**Tmem179b, Transmembrane protein 179B in Rattus norvegicus**

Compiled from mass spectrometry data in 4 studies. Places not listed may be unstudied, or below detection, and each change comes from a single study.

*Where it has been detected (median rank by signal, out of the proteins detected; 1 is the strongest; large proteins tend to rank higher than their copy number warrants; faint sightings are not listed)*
bone marrow mesenchymal stromal cells	no. 4200 of 7300 (1 study)
INS-1E cells	no. 6900 of 10000 (1 study)

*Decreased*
3 days of differentiation vs undifferentiated myoblasts — membrane-enriched fraction of rat L6 myoblast cell line differentiated into myotubes — 1.5x (n=3)
7-day myotubes vs undifferentiated myoblasts — membrane-enriched fraction of rat L6 myoblast cell line differentiated into myotubes — 2.1x (n=3)
3D spheroid culture vs 2D monolayer culture — primary cells from DMBA-induced mammary tumours of female Wistar rats, expanded in culture — 2.7x (n=5)